# anon-AE003828.1, 5-hydroxyisourate hydrolase, Drosophila melanogaster [A1Z8C9]

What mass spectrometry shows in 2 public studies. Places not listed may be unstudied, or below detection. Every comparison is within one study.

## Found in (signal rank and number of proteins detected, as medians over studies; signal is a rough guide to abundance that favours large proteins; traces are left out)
- prepupa | rank 4400 of 6900 (1 study)

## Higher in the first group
- POLγ exonuclease-deficient mtDNA mutator vs tamas wild-type control — fat body of third instar Drosophila melanogaster larvae — 5.7x (n=4)
- heterozygous atg2 mutation vs mtDNA mutator alone — whole third instar Drosophila melanogaster larvae — 1.9x (n=4)
- heterozygous dilp1 mutation vs mtDNA mutator alone — whole third instar Drosophila melanogaster larvae — 2.3x (n=4)